Colonic epithelial cell proteome after Citrobacter rodentium infection in Dhps-floxed mice

Dhps-floxed mice without Cre, which have normal deoxyhypusine synthase, were infected orally with Citrobacter rodentium for 14 days, and their colonic epithelial cells were isolated by EDTA/DTT dissociation and compared with cells from uninfected mice of the same genotype. C. rodentium attaches to colonocytes, forms attaching and effacing lesions, and drives crypt hyperplasia and a Th1/Th17 inflammatory response.

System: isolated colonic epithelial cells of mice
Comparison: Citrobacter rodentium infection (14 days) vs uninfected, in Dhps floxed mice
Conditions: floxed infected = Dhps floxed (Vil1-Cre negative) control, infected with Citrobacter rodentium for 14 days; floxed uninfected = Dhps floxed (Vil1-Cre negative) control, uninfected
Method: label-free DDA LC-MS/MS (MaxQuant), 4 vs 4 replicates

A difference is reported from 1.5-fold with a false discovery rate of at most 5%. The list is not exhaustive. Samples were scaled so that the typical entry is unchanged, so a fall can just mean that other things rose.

Of 3011 proteins compared, 29 were higher and 21 lower in “floxed infected” than in “floxed uninfected”.

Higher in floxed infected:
Scd2/Scd3/Scd1, Stearoyl-CoA desaturase 2	11-fold, 4/4 agree
Postn, Periostin	9.4-fold, 4/4 agree
Hmgcr, 3-hydroxy-3-methylglutaryl-coenzyme A reductase	8.2-fold, 4/4 agree
H2-Aa, H-2 class II histocompatibility antigen, A-B alpha chain	7.7-fold, 4/4 agree
Gnl3, Guanine nucleotide-binding protein-like 3	6.9-fold, 4/4 agree
Mrps33, Small ribosomal subunit protein mS33	5.2-fold, 4/4 agree
Mki67, Proliferation marker protein Ki-67	4.9-fold, 4/4 agree
Mapk13, Mitogen-activated protein kinase 13	3.6-fold, 4/4 agree
Stat1, Signal transducer and activator of transcription 1	2.8-fold, 4/4 agree
Puf60, Poly(U)-binding-splicing factor PUF60	2.7-fold, 4/4 agree
Oxsm, 3-oxoacyl-[acyl-carrier-protein] synthase, mitochondrial	2.4-fold, 4/4 agree
Kpna2, Importin subunit alpha-1	2.4-fold, 4/4 agree
Apoa1, Apolipoprotein A-I	2.2-fold, 4/4 agree
Caprin1, Caprin-1	2-fold, 4/4 agree
Ddx21, Nucleolar RNA helicase 2	1.9-fold, 4/4 agree
Xpo1, Exportin-1	1.8-fold, 4/4 agree
G3bp1, Ras GTPase-activating protein-binding protein 1	1.8-fold, 4/4 agree
FAM120A, Constitutive coactivator of PPAR-gamma-like protein 1	1.6-fold, 4/4 agree
Ncl, Nucleolin	1.6-fold, 4/4 agree
Eif4g1, Eukaryotic translation initiation factor 4 gamma 1	1.6-fold, 4/4 agree
Eif3e, Eukaryotic translation initiation factor 3 subunit E	1.6-fold, 4/4 agree

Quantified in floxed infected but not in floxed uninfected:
Sting1, Stimulator of interferon genes protein	4/4 replicates
Gbp7, Guanylate-binding protein 7	4/4 replicates
Bsdc1, BSD domain-containing protein 1	4/4 replicates
Shoc2, Leucine-rich repeat protein SHOC-2	4/4 replicates
Cul2, Cullin-2	4/4 replicates
Clu, Clusterin	4/4 replicates
Cd14, Monocyte differentiation antigen CD14	4/4 replicates
Rap1gds1, Rap1 GTPase-GDP dissociation stimulator 1	4/4 replicates

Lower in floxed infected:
Casp7, Caspase-7	7.4-fold, 3/3 agree
Sun2, SUN domain-containing protein 2	4.9-fold, 4/4 agree
Apoo, MICOS complex subunit Mic26	4.4-fold, 4/4 agree
Ggh, Gamma-glutamyl hydrolase	3.6-fold, 4/4 agree
Zg16, Zymogen granule membrane protein 16	2.9-fold, 4/4 agree
Chp2, Calcineurin B homologous protein 2	2.7-fold, 4/4 agree
Pds5a, Sister chromatid cohesion protein PDS5 homolog A	2.7-fold, 4/4 agree
Ca4, Carbonic anhydrase 4	2.6-fold, 4/4 agree
Hexb, Beta-hexosaminidase subunit beta	2.5-fold, 4/4 agree
Rhot1, Mitochondrial Rho GTPase 1	2.5-fold, 4/4 agree
Ces2c, Acylcarnitine hydrolase	2.3-fold, 4/4 agree
Abat, 4-aminobutyrate aminotransferase, mitochondrial	2.1-fold, 4/4 agree
Pc, Pyruvate carboxylase, mitochondrial	2-fold, 4/4 agree
Dpep1, Dipeptidase 1	1.9-fold, 4/4 agree
Mgst3, Glutathione S-transferase 3, mitochondrial	1.9-fold, 4/4 agree
Ctsa, Lysosomal protective protein	1.8-fold, 4/4 agree
Slc26a2, Sulfate transporter	1.7-fold, 4/4 agree
Chdh, Choline dehydrogenase, mitochondrial	1.7-fold, 4/4 agree
Aldh2, Aldehyde dehydrogenase, mitochondrial	1.7-fold, 4/4 agree
Ckmt1, Creatine kinase U-type, mitochondrial	1.7-fold, 4/4 agree
Vwa8, von Willebrand factor A domain-containing protein 8	1.6-fold, 4/4 agree

Higher levels of Ki-67 and nucleolar proteins such as Gnl3, nucleolin and Ddx21 fit the epithelial hyperproliferation typical of this infection. STAT1, MHC class II H2-Aa and Gbp7 indicate interferon-gamma signalling. Proteins of mature colonocytes and goblet cells such as carbonic anhydrase 4 and Zg16 are lower, consistent with a shift toward immature crypt cells.